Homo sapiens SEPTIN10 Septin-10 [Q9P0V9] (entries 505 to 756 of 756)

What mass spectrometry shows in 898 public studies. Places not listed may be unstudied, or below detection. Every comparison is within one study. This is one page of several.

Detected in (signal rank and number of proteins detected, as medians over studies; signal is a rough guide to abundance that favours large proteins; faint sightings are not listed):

N/TERT-1 keratinocytes [no. 3800 of 6900 (1 study)]
iPSC-derived myoblasts [no. 3500 of 5700 (1 study)]
transplanted colon organoids [no. 3800 of 6700 (1 study)]
LX-2 cells [no. 4000 of 7300 (2 studies, 3800 to 4100)]
pancreatic neuroendocrine neoplasm [no. 3900 of 7000 (1 study)]
BT40 cells [no. 3200 of 4600 (1 study)]
liver spheroids [no. 3600 of 5900 (1 study)]
jejunal enterocytes [no. 3700 of 6200 (1 study)]
HFFF2 cells [no. 3900 of 6700 (1 study)]
NIH:OVCAR-3 cells [no. 3300 of 4900 (1 study)]
pancreatic islets [no. 4000 of 6900 (1 study)]
KM12SM cells [no. 3900 of 6700 (1 study)]
293T cells [no. 4200 of 7600 (1 study)]
KM12C cells [no. 4000 of 6800 (1 study)]
2-cell embryo [no. 3800 of 6100 (1 study)]
293T cells (Homo sapiens with Severe acute respiratory syndrome coronavirus 2) [no. 4300 of 7600 (1 study)]
iPSC-derived neuronal cells [no. 4300 of 7600 (1 study)]
iPSC-derived astrocytes [no. 4100 of 6900 (3 studies, 3700 to 4200)]
SK-N-BE(2) cells (Homo sapiens with Human alphaherpesvirus 3) [no. 3700 of 5600 (1 study)]
MCF-7 cells [no. 4100 of 6900 (9 studies, middle half 2500 to 4700)]
pleura [no. 3700 of 5500 (1 study)]
lymphoma cell lines [no. 4800 of 9100 (1 study)]
double-positive cells [no. 3900 of 5800 (1 study)]
Mast97 cells [no. 4800 of 8700 (1 study)]
KCNR cells [no. 4800 of 8700 (1 study)]
PSN1 cells [no. 4900 of 8900 (1 study)]
iPSC-derived dopaminergic neurons [no. 4900 of 8800 (1 study)]
iPSC-derived astrocytes (Homo sapiens with JC polyomavirus) [no. 4600 of 7600 (1 study)]
hippocampal graft (Homo sapiens with Mus musculus) [no. 4600 of 7600 (1 study)]
HFFF2 cells (Homo sapiens with Human betaherpesvirus 5) [no. 4500 of 6800 (1 study)]
THP-1 cells [no. 4400 of 6500 (2 studies, 3800 to 4900)]
LNCaP AI cells [no. 4500 of 6700 (1 study)]
LNCaP cells [no. 4800 of 7700 (2 studies, 4300 to 5400)]
NCI-H660 cells [no. 5700 of 9500 (1 study)]
MCF7 and T47D cells [no. 5100 of 7400 (1 study)]
MAST109 cells [no. 5500 of 8700 (1 study)]
D283 Med cells [no. 6000 of 9600 (1 study)]
NCI-H929 cells [no. 5800 of 8500 (1 study)]
T-REx-293 cells [no. 6100 of 8900 (1 study)]

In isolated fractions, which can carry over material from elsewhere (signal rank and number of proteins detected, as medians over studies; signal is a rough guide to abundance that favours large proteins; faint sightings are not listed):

BEAS-2B cells, nucleus [no. 320 of 3600 (1 study)]
Man-13 embryonic stem cells, culture medium [no. 280 of 2300 (1 study)]
brain white matter, myelin [no. 460 of 4600 (1 study)]
MDA-MB-231 cells, nucleus [no. 580 of 4600 (1 study)]
keratinocytes, integrin adhesion complexes [no. 370 of 1500 (1 study)]
U2OS cells, mitochondria [no. 470 of 2100 (1 study)]
PANC-1 cells, extracellular vesicles [no. 520 of 2500 (1 study)]
fibroblasts, organelles (Homo sapiens with Murine respirovirus) [no. 1000 of 6700 (1 study)]
engineered vascular tissue, ECM-enriched extract (guanidine) [no. 1200 of 7800 (1 study)]
fibroblasts, organelles [no. 1100 of 6700 (1 study)]
HCT116 cells, membranes [no. 850 of 3800 (1 study)]
fibroblasts, nucleus [no. 1100 of 6600 (1 study)]
fibroblasts, nucleus (Homo sapiens with Murine respirovirus) [no. 1200 of 6600 (1 study)]
engineered vascular tissue, soluble extract [no. 1500 of 8100 (1 study)]
HCT116 cells, nucleus [no. 990 of 3500 (2 studies, 580 to 1400)]
glioblastoma cells, mitochondria-associated membranes [no. 1500 of 7500 (1 study)]
cerebral cortex, microvessels [no. 1500 of 6100 (1 study)]
pancreatic cancer cell lines, culture medium [no. 1200 of 4100 (1 study)]
spinal cord, synaptoneurosomes [no. 1500 of 5500 (1 study)]
A549 cells, early endosomes (Homo sapiens with Influenza A virus) [no. 2100 of 7400 (1 study)]

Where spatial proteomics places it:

plasma membrane (UniProt gives cytoplasm and cytoskeleton) [U2OS cells, iNeurons]
endoplasmic reticulum (UniProt gives cytoplasm and cytoskeleton) [A549 cells]

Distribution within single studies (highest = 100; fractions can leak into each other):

thyroid cancer cells 100, biliary tract cancer cell lines 97, autonomic ganglia cancer cell lines 97, kidney cancer cell lines 94, down to haematopoietic and lymphoid cancer cell lines 11
HCC1569 cells 100, HCC1937 cells 80, HCC1187 cells 72, BT-549 cells 71, down to SK-BR-3 cells 33
BT-20 cells 100, HCC1419 cells 80, SUM149PT cells 79, MDA-MB-157 cells 75, down to MCF7 cells 35
MDA-MB-231 cells 100, MDA-MB-468 cells 95, SUM185PE cells 88, HCC1599 cells 70, down to HCC2157 cells 41
induced pluripotent stem cells 100, embryoid bodies 99, foreskin fibroblasts 36
HT-29 cells 100, induced pluripotent stem cells 88, RKO cells 56
Caki-2 cells 100, ACHN cells 79, Caki-1 cells 55, A-498 cells 53, down to ECRF24 cells 37
RPMI-7951 cells 100, G-361 cells 94, SK-MEL-3 cells 73, SK-MEL-1 cells 41, down to A375 cells 24
COG-LL-356h cells 100, CCRF-SB cells 77, HAL-01 cells 67, BE-13 cells 36, down to COG-LL-394h cells 1
KYSE-270 cells 100, SU.86.86 cells 87, TT cells 34
embryonic stem cells 100, foreskin fibroblasts 69
stromal vascular fraction 100, white adipose tissue 73, adipocytes 28
U2OS cells 100, RPE1 cells 80, HCT116 cells 52, HEK293T cells 15
SNU-387 cells 100, Hep3B cells 62, HLF cells 45, PH5CH hepatocytes 42, down to HepG2 cells 13
SK-MEL-2 cells 100, A431 cells 82, NCI-H2030 cells 80, NCI-H1975 cells 78, down to MCF7 cells 22
SW1990 cells 100, Panc 10.05 cells 87, AsPC-1 cells 63, PANC-1 cells 37, down to HPAC cells 12
U2OS cells 100, GAMG cells 41, A549 cells 16, HEK293 cells 8, down to Jurkat cells 1
SNU-387 cells 100, Hep3B cells 62, HLF cells 46, PH5CH cells 42, down to HepG2 cells 13
GIN31 cells 100, GIN28 cells 36, GIN8 cells 33
GIN31 cells membranes 100, GIN28 cells membranes 67, GIN8 cells membranes 48, astrocytes membranes 15
CaOV3 cells 100, JHOC-5 cells 75, ES-2 cells 50, KURAMOCHI cells 41, down to NIH:OVCAR-3 cells 8
fractions of MDA-MB-231 cells: large extracellular vesicles 100, small extracellular vesicles 70, motile vesicles 45, blebbisomes 40

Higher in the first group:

TGS1 knockdown vs control shRNA [human acute myeloid leukaemia cells]: 2.6× (n=3)
osteogenic induction for 14 days vs growth medium (day 0), mock control cells [human ASC/TERT1 adipose-derived mesenchymal stem cells carrying an empty vector]: 1.6× (n=3)
c9+FTLD-TDP vs healthy control [brain tissue from human donors]: 1.8× (n=10)
BT-549 triple-negative breast cancer cells vs non-tumorigenic MCF-10A cells [human BT-549 breast cancer cells vs human MCF-10A breast epithelial cells]: 1.7× (n=9)
3D culture vs 2D culture [human C3A hepatocellular carcinoma cells]: 2.8× (n=3)
SARS-CoV-2 infection (24 h) vs mock [human Calu-3 cells]: 1.5× (n=3)
doxycycline-induced EWSR1-FLI1 knockdown vs untreated [human CHLA-10 Ewing sarcoma cells with doxycycline-inducible EWSR1-FLI1 shRNA]: 1.6× (n=3)
30 days of differentiation vs undifferentiated stem cells [human neocortex-derived neuroepithelial stem cell cultures]: 1.7× (n=3)
60 days of differentiation vs undifferentiated stem cells [human neocortex-derived neuroepithelial stem cell cultures]: 2.4× (n=3)
90 days of differentiation vs undifferentiated stem cells [human neocortex-derived neuroepithelial stem cell cultures]: 2.3× (n=3)
120 days of differentiation vs undifferentiated stem cells [human neocortex-derived neuroepithelial stem cell cultures]: 3× (n=2)
cerebral amyloid angiopathy vs non-demented controls (Braak 0-3) [frontal cortex tissue homogenates from human donors]: 1.5× (n=5)
5 µM FRB44 vs untreated [patient-derived GNS166 glioma stem cells cultured as adherent neural stem cell cultures]: 2.2× (n=4)
5 µM FRB56 vs untreated [patient-derived GNS166 glioma stem cells cultured as adherent neural stem cell cultures]: 2.1× (n=4)
TGFB1 (10 ng/mL, 48 h) vs untreated [human HCCLM3 hepatocellular carcinoma cells]: 1.5× (n=3)
COX6B1 knockout vs wild type [human HEK293 cells]: 2.1× (n=3)
ATP5F1B knockout vs wild type [human HEK293 cells]: 2× (n=3)
SDHA knockout vs control [human HEK293 cells]: 2.6× (n=3)
chronic heat stress 39 °C for 4 days vs 37 °C, Hsp90β knockout [human HEK293T cells]: 1.5× (n=3)
miR-34a vs negative control siRNA [human HEK293T cells]: 1.4× (n=5)
abasic-modified miR-34a vs negative control siRNA [human HEK293T cells]: 1.4× (n=5)
day 12 of hepatogenic differentiation vs day 0 undifferentiated [human induced pluripotent stem cells undergoing hepatogenic differentiation]: 1.6× (n=4)
day 12 of HC3X differentiation vs day 0 undifferentiated [human induced pluripotent stem cells undergoing hepatogenic differentiation]: 1.6× (n=4)
PSTK knockout vs wild type [human HT-1080 cells]: 2× (n=5)
PSTK knockout vs wild type, both treated with BSO [human HT-1080 cells]: 1.9× (n=5)
25 µM mitragynine (24 h) vs DMSO vehicle [human HT-29 colorectal adenocarcinoma cells]: 1.6× (n=5)
induced hepatocytes vs iPSCs, both control [induced hepatocytes differentiated from human iPSCs in culture vs human induced pluripotent stem cells]: 1.7× (n=5)
9 days of differentiation vs undifferentiated iPSCs [human iPSC-derived NGN2-induced glial-free excitatory neurons (igNeurons) differentiated from iPSCs]: 6.3× (n=3)
day 15 vs day 9 of differentiation [human iPSC-derived NGN2-induced glial-free excitatory neurons (igNeurons) differentiated from iPSCs]: 1.6× (n=3)
day 40 neurons vs undifferentiated iPSCs [human iPSC-derived NGN2-induced glial-free excitatory neurons (igNeurons) differentiated from iPSCs]: 15× (n=3)
day 60 vs day 5 of maturation, cTnC D65A mutant [human iPSC-derived cardiomyocytes]: 2.8× (n=3)
passage 0 vs day 17 of differentiation [human induced pluripotent stem cells differentiated into keratinocytes in culture]: 1.7× (n=5)
day 14 of neuronal differentiation vs undifferentiated iPSCs [human KOLF2.1J iPSCs differentiated into neurons in culture]: 1.7× (n=5)
day 21 of neuronal differentiation vs undifferentiated iPSCs [human KOLF2.1J iPSCs differentiated into neurons in culture]: 2.5× (n=5)
day 28 of neuronal differentiation vs undifferentiated iPSCs [human KOLF2.1J iPSCs differentiated into neurons in culture]: 2.8× (n=5)
day 34 vs day 22 of differentiation [kidney organoids differentiated from human induced pluripotent stem cells]: 3× (n=3)
TGF-β1 (10 days) vs untreated [human MCF10A cells]: 1.4× (n=2)
FGF2 (24 h) vs control [human MCF-7 breast cancer cells]: quantified only in FGF2 24 h (n=3)
FGF4 (24 h) vs control [human MCF-7 breast cancer cells]: quantified only in FGF4 24 h (n=3)
co-culture with neural progenitor cells vs spheroids alone [human MCF-7 breast cancer cells FACS-sorted from 3D spheroids]: 1.4× (n=4)
STARD7 shRNA knockdown vs control shRNA [human MCF7 breast cancer cells]: 1.8× (n=3)
long-term estrogen-deprived (LTED) vs parental, both serum-starved and unstimulated [human MCF7 breast cancer cells]: quantified only in LTED 0 min (n=3)
long-term estrogen-deprived (LTED) cells in their own estrogen-free medium vs parental cells in normal medium [human MCF7 breast cancer cells]: 2.4× (n=3)
long-term estrogen deprivation vs parental regular medium [human MCF7 breast cancer cells]: 14× (n=3)
wild-type CXCR4 overexpression vs control [human MDA-MB-231 breast cancer cells]: 1.5× (n=3)
radioresistant vs parental (radiosensitive) [human MDA-MB-231 triple-negative breast cancer cells]: 2.5× (n=3)
day 59 duct-like organoids vs day 13 pancreatic progenitors [pancreatic cells differentiated in vitro from human embryonic stem cell line HUES8]: 1.5× (n=3)
STAU1 knockdown vs control [human RD embryonal rhabdomyosarcoma cells]: 11× (n=3)
day 8 vs day 0 of neuronal induction, 2D culture [human ReNcell neural stem cells differentiated into neurons]: 1.4× (n=2)
day 18 vs day 0 of neuronal induction, 2D culture [human ReNcell neural stem cells differentiated into neurons]: 1.5× (n=2)
semantic dementia vs non-demented controls [laser-microdissected grey matter of temporal cortex from human post-mortem brain]: 2.7× (n=22)
early-onset Alzheimer's disease vs age-matched cognitively unimpaired younger controls [post-mortem middle temporal lobe grey matter from human donors]: 1.8× (n=11)
PMA-differentiated M0 macrophages vs undifferentiated THP-1 monocytes [PMA-differentiated human THP-1 macrophages vs human THP-1 cells]: quantified only in M0 (n=3)
prostratin vs untreated [human U1 promonocytic cells latently infected with HIV-1]: 2× (n=3)

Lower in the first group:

22Rv1 prostate cancer cells vs benign RWPE-1 cells, both in MEM [human 22Rv1 prostate cancer cells vs human RWPE-1 benign prostate epithelial cells]: 9.8× (n=3)
adrenocortical tumour vs normal adrenal tissue [adrenal gland tissue from children]: 1.6× (n=32)
COVID-19 patients vs healthy controls [high-abundance-protein-depleted serum from adult humans]: 2× (n=7)
adipogenic differentiation (14 days) vs undifferentiated [human bone marrow-derived mesenchymal stromal cells expanded in culture]: 2.5× (n=5)
triple-negative breast tumor vs matched adjacent non-tumor tissue [surgically resected breast tissue from patients with triple-negative breast cancer]: 2.1× (n=9)
neurons vs neural progenitor cells [cortical neurons differentiated from human induced pluripotent stem cells vs neural progenitor cells differentiated from human induced pluripotent stem cells]: quantified only in NPC (n=6)
cortical organoids (IDMA medium) vs undifferentiated iPSCs [10-week cortical organoids differentiated from human induced pluripotent stem cells vs human induced pluripotent stem cells (UCLiOO017-A-1 line)]: 5.6× (n=3)
cortical organoids (BrainPhys medium) vs undifferentiated iPSCs [10-week cortical organoids differentiated from human induced pluripotent stem cells vs human induced pluripotent stem cells (UCLiOO017-A-1 line)]: 9.1× (n=3)
FBL knockdown vs scrambled control, 96 h [cultured human cells]: 1.3× (n=3)
14 days of differentiation (PBS) vs undifferentiated [human neural stem cells differentiated in culture for 14 days vs human neural stem cells in culture]: 1.8× (n=3)
toxic epidermal necrolysis vs healthy skin [pan-cytokeratin-positive keratinocytes laser-microdissected from FFPE skin biopsies of people]: 1.9× (n=5)
Barrett's esophagus vs normal esophagus [esophageal biopsies from humans]: 2.4× (n=5)
invasive carcinoma vs FOXJ1-negative epithelium [laser-microdissected epithelial cells from human fallopian tube lesions and high-grade serous carcinoma]: 1.8× (n=6)
HNF4A DNA-binding domain deletion vs wild type, at day 16 [immature hepatocytes (day 16 of differentiation) derived from human embryonic stem cells]: 2.2× (n=4)
Torin2 (24 h) vs DMSO [human HMC3 microglial cells]: 2× (n=3)
ionizing radiation-induced senescence vs proliferating cells [human hTERT RPE-1 retinal pigment epithelial cells]: 2× (n=4)
MERS-CoV infection (24 h) vs mock [human Huh7 hepatoma cells]: 1.3× (n=3)
replicative senescent vs proliferative [NP-40-soluble fraction of human IMR90 lung fibroblasts]: 1.6× (n=4)
replicative senescent vs proliferative, both ATP-supplemented [NP-40-soluble fraction of human IMR90 lung fibroblasts]: 1.5× (n=4)
Inflachromene (5 days) vs untreated [proliferative early-passage human IMR90 lung fibroblasts]: 2.1× (n=3)
Ngn2-induced neurons (18 days) vs hiPSCs [human hiPSC-derived Ngn2-induced neurons vs human hiPSCs]: 11× (n=2)
day 2 vs day 0 of neuronal differentiation [H9 human embryonic stem cells differentiating into induced neurons by NGN2 induction]: 1.8× (n=2)
day 4 vs day 0 of neuronal differentiation [H9 human embryonic stem cells differentiating into induced neurons by NGN2 induction]: 3.1× (n=2)
day 6 vs day 0 of neuronal differentiation [H9 human embryonic stem cells differentiating into induced neurons by NGN2 induction]: 4.3× (n=2)
day 8 vs day 0 of neuronal differentiation [H9 human embryonic stem cells differentiating into induced neurons by NGN2 induction]: 6× (n=2); this study has 2 more such comparisons
day 7 of neuronal induction vs undifferentiated iPSCs [human iPSC-derived cells carrying doxycycline-inducible NGN2, cultured feeder-free]: 5.7× (n=3)
day 14 of neuronal induction vs undifferentiated iPSCs [human iPSC-derived cells carrying doxycycline-inducible NGN2, cultured feeder-free]: 5.4× (n=3)
iPSC 201B7 vs parental dermal fibroblasts [human induced pluripotent stem cells 201B7 vs human dermal fibroblasts HDF1388 in culture]: 3.4× (n=3)
lesional vs non-lesional skin of psoriasis patients [laser-microdissected inner epidermis (excluding stratum corneum) of human skin biopsies]: 1.5× (n=8)
pro-fibrotic conditions (no bFGF, higher seeding density) vs control (bFGF) [decellularized extracellular matrix deposited by iPSC-derived cardiac fibroblasts]: 3.1× (n=3)
day 17 of differentiation vs day 0 [human induced pluripotent stem cells differentiated into keratinocytes in culture]: 1.5× (n=5)
day 3 of neuronal differentiation vs undifferentiated iPSCs [human KOLF2.1J iPSCs differentiated into neurons in culture]: 3.5× (n=5)
day 7 of neuronal differentiation vs undifferentiated iPSCs [human KOLF2.1J iPSCs differentiated into neurons in culture]: 2.2× (n=5)
day 1 vs day 0 of doxycycline-induced NGN3 differentiation [human NGN3-inducible iPSC-derived neurons (NGN3m line) differentiated in culture]: 1.5× (n=3)
day 3 vs day 0 of doxycycline-induced NGN3 differentiation [human NGN3-inducible iPSC-derived neurons (NGN3m line) differentiated in culture]: 3.7× (n=3)
day 5 vs day 0 of doxycycline-induced NGN3 differentiation [human NGN3-inducible iPSC-derived neurons (NGN3m line) differentiated in culture]: 5.9× (n=3)
day 5 vs day 3 of doxycycline-induced NGN3 differentiation [human NGN3-inducible iPSC-derived neurons (NGN3m line) differentiated in culture]: 1.6× (n=3)
chronic BRAF-inhibitor resistant vs parental, both DMSO-treated [human K029A melanoma cells]: 3.6× (n=3)
hepatocellular carcinoma vs intrahepatic cholangiocarcinoma on normal liver [fresh-frozen tumour tissue from patients with liver or bile duct cancers]: 2.7× (n=6)
LNCaP prostate cancer cells vs benign RWPE-1 cells, both in MEM [human LNCaP prostate cancer cells vs human RWPE-1 benign prostate epithelial cells]: 6.4× (n=3)
lung tumor vs normal tumor-adjacent tissue [lung tissue of non-small cell lung cancer patients]: 2.3× (n=25)
tamoxifen-resistant (TAMR) cells with 4-hydroxytamoxifen vs parental cells in normal medium [human MCF7 breast cancer cells]: 1.9× (n=3)
formalin-fixed paraffin-embedded vs fresh frozen preservation [WHO grade I meningioma tumour tissue from patients]: 1.8× (n=8)
day 21 neural stem cells vs day 0 iPSCs [3D neural stem cell spheroids derived from human SBAD2 iPSCs by neural induction vs human SBAD2 induced pluripotent stem cells]: 1.5× (n=5)
long-term zinc treatment vs untreated [human PC-3 prostate cancer cells]: 2× (n=3)
palbociclib alone (enlarged) vs palbociclib plus Torin1 for 6 days [human RPE1 cells arrested in G1 with palbociclib]: 1.3× (n=3)
retinoic acid (7 days) vs vehicle [human SH-SY5Y neuroblastoma cells]: quantified only in vehicle 7 d (n=3)
differentiated vs undifferentiated, wild type [human SH-SY5Y neuroblastoma cells]: 2.7× (n=3)
FT671 vs DMSO, undifferentiated [human SH-SY5Y neuroblastoma cells]: 1.8× (n=3)
retinoic acid then retinoic acid plus TPA in 10% FBS for 6 days vs undifferentiated [human SH-SY5Y neuroblastoma cells]: 2× (n=3)
retinoic acid in 3% FBS for 6 days vs undifferentiated [human SH-SY5Y neuroblastoma cells]: 2× (n=3)
retinoic acid then retinoic acid plus TPA in 3% FBS for 6 days vs undifferentiated [human SH-SY5Y neuroblastoma cells]: 1.7× (n=3)
lesional vs normally looking skin of psoriasis patients [skin biopsies of human volunteers and psoriasis patients]: 1.6× (n=5)
leiomyosarcoma vs undifferentiated pleomorphic sarcoma [formalin-fixed paraffin-embedded soft tissue sarcoma tumours from patients]: 1.7× (n=10)
SW620 vs SW480 cells [human SW620 colorectal adenocarcinoma cells vs human SW480 colorectal adenocarcinoma cells]: 2.1× (n=3)
temozolomide for 6 days vs untreated [human U251 glioblastoma cells under continuous temozolomide treatment]: 2× (n=5)
temozolomide for 10 days vs untreated [human U251 glioblastoma cells under continuous temozolomide treatment]: 2× (n=5)
temozolomide for 13 days vs untreated [human U251 glioblastoma cells under continuous temozolomide treatment]: 1.5× (n=5)
fibroid vs myometrium [uterine fibroid tissue from women undergoing surgery vs uterine myometrium tissue from women undergoing surgery for uterine fibroids]: 1.4× (n=39)
reconditioning with whole blood vs decellularized [tissue-engineered human veins]: 1.9× (n=15)

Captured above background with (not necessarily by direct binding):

CAR-BirA BioID vs control construct [streptavidin pull-downs from human 16HBE bronchial epithelial cells]: quantified only in CAR-BirA (n=4)
wild-type KRAS PhastID pull-down vs no-bait control [PhastID proximity-labeling streptavidin pull-downs from human A549 cells]: 220× (n=3)
KRAS G12C PhastID pull-down vs no-bait control [PhastID proximity-labeling streptavidin pull-downs from human A549 cells]: 210× (n=3)
KRAS G12D PhastID pull-down vs no-bait control [PhastID proximity-labeling streptavidin pull-downs from human A549 cells]: 130× (n=3)
KRAS G12V PhastID pull-down vs no-bait control [PhastID proximity-labeling streptavidin pull-downs from human A549 cells]: 52× (n=3)
CD9-TurboID vs cytosolic TurboID, 60 min biotin [streptavidin pull-downs of biotinylated proteins from CD9-knockout human A549 lung epithelial cells]: 2.1× (n=3)
IQGAP3 promoter region 1 DNA pull-down vs control pull-down [biotinylated DNA pull-downs from nuclear extracts of human glioblastoma stem cells]: quantified only in promoter region 1 (n=2)
IQGAP3 promoter region 2 DNA pull-down vs control pull-down [biotinylated DNA pull-downs from nuclear extracts of human glioblastoma stem cells]: quantified only in promoter region 2 (n=2)
anti-IGF2BP3 pull-down vs control IgG, DMSO vehicle [anti-IGF2BP3 or control IgG immunoprecipitates from human HCT116 cells]: 28× (n=3)
anti-IGF2BP3 pull-down vs control IgG, tunicamycin [anti-IGF2BP3 or control IgG immunoprecipitates from human HCT116 cells]: 28× (n=3)
anti-IGF2BP3 pull-down with RNase wash vs control IgG, DMSO vehicle [anti-IGF2BP3 or control IgG immunoprecipitates from human HCT116 cells]: 37× (n=3)
nsp1-BioID2 pull-down vs BioID2-HA control pull-down [streptavidin pull-downs of biotinylated proteins from human HEK293 cells expressing BioID2 fusions]: quantified only in nsp1-BioID2 (n=2)
LCA5 pull-down vs RAF1 control pull-down, in TTC30A/B double knockout cells [Strep/FLAG-tag pull-downs from human HEK293T cells]: 2.1× (n=4)
EGFP-SEPT6 with RID-CA pull-down vs empty vector control [anti-EGFP pull-downs from human HEK293T cells]: quantified only in SEPT6 + RID-CA (n=3)
EGFP-SEPT6 with RID-WT pull-down vs empty vector control [anti-EGFP pull-downs from human HEK293T cells]: quantified only in SEPT6 + RID-WT (n=3)
EGFP-SEPT6-4KR with RID-WT pull-down vs empty vector control [anti-EGFP pull-downs from human HEK293T cells]: quantified only in SEPT6-4KR + RID-WT (n=3)

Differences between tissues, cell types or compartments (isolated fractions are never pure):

embryonal carcinoma cells vs foreskin fibroblasts [Homo sapiens]: quantified only in Fibroblasts (n=3)
late vs early endosomes, infected without amphotericin B [Homo sapiens A549 cells]: 1.6× lower (n=3)
primary adipocytes vs stromal vascular fraction [Homo sapiens]: 3.2× lower (n=7)
immune-enriched vs tumor-enriched cellular neighborhood [archival FFPE triple-negative breast cancer tissue, laser-microdissected cellular neighborhoods]: 2.7× lower (n=4)
nucleus vs cytosol, resting cells [Homo sapiens CD4+ T cells]: 4.2× lower (n=3)
membrane/organelle fraction vs cytosol, resting cells [Homo sapiens CD4+ T cells]: 3.6× lower (n=3)
cultured fibroblasts vs cultured keratinocytes [Homo sapiens]: 2.6× lower (n=5)
fibroblasts vs embryonic stem cells [Homo sapiens]: 1.5× lower (n=3)
fibroblasts vs iPSCs [Homo sapiens]: 2.8× lower (n=3)
foreskin fibroblasts vs H9 embryonic stem cells [Homo sapiens]: 1.6× lower (n=3)
foreskin fibroblasts vs HS980 embryonic stem cells [Homo sapiens]: 1.5× lower (n=3)
microsomes vs cell lysate [human HEK293T cells expressing cleavable epitope-tagged REEP5]: 1.4× lower (n=3)
hepatic stellate cells vs hepatocytes [Homo sapiens]: 2.9× higher (n=3)
HepG2 cells vs PH5CH hepatocytes [Homo sapiens]: 3.2× lower (n=3)
neurites vs somata, wild-type ZNF804A [Homo sapiens iPSC-derived cortical neurons]: 3.9× lower (n=5)
KURAMOCHI vs OVSAHO cells [Homo sapiens]: 2× higher (n=6)
KURAMOCHI vs NIHOVCAR3 cells [Homo sapiens]: 4.8× higher (n=6)
KURAMOCHI vs CAOV3 cells [Homo sapiens]: 2.4× lower (n=6)
CD44-negative GLAST-negative oligodendrocyte-like cells vs CD44-positive GLAST-positive astrocyte-like cells [sorted cells of the IDH1-mutant astrocytoma-derived line LGG275 after growth factor withdrawal]: 1.6× higher (n=3)
liver sinusoidal endothelial cells vs hepatocytes [Homo sapiens]: 4.2× higher (n=3)
MoVes vs small EVs [extracellular vesicles from human MDA-MB-231 breast cancer cells]: 1.5× lower (n=3)
nucleus vs whole cell input [human neural stem cells]: 1.6× lower (n=4)
nucleus vs cytosol [human neural stem cells]: 1.8× lower (n=4)
hSYN1::dTomato+ neurons vs SOX2::EGFP+ progenitors at day 40 [Homo sapiens]: 2.6× lower (n=3)
hSYN1::dTomato+ neurons vs SOX2::EGFP+ progenitors at day 90 [Homo sapiens]: 2.9× lower (n=3)
hSYN1::dTomato+ neurons vs SOX2::EGFP+ progenitors at day 120 [Homo sapiens]: 2.4× lower (n=3)
RKO cells vs iPSCs [Homo sapiens]: 1.6× lower (n=3)
fibroblast-like synoviocytes vs mesenchymal stromal cells [Homo sapiens]: 4.7× higher (n=5)
purified myelin vs white matter homogenate [Homo sapiens white matter]: 2.3× higher (n=2)
white matter vs cortex in control brain [laser-microdissected formalin-fixed post-mortem human brain tissue]: 17× higher (n=3)

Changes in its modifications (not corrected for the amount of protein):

S28 phosphorylation (Q9P0V9): USP7 inhibitor (2 h) vs untreated [human retinal pigment epithelial cells]: 1.4× higher (n=3)
S28 phosphorylation (Q9P0V9): differentiated adipocytes (solvent) vs preadipocytes [differentiated human SGBS adipocytes at day 12 vs human SGBS preadipocytes]: 3.5× higher (n=4)
S434 phosphorylation (Q9P0V9): 10% serum (10 min) vs untreated [human cardiac myocytes (HCM) in culture]: 1.9× higher (n=4)
S434 phosphorylation (Q9P0V9): 10% serum (10 min) vs untreated [human HaCaT cells]: 4.8× higher (n=4)
S434 phosphorylation (Q9P0V9): 10% serum (10 min) vs untreated [human MIA PaCa-2 cells]: 1.8× higher (n=4)
S434 phosphorylation (Q9P0V9): 10% serum (10 min) vs untreated [human ML-1 cells]: 2.4× higher (n=4)
S44 phosphorylation (Q9P0V9): 10% serum (10 min) vs untreated [human cardiac myocytes (HCM) in culture]: 4× lower (n=4)
S440 phosphorylation (Q9P0V9): USP7 inhibitor (2 h) vs untreated [human retinal pigment epithelial cells]: 1.4× lower (n=3)
S451 phosphorylation (Q9P0V9): 10% serum (10 min) vs untreated [human HaCaT cells]: 2.9× higher (n=4)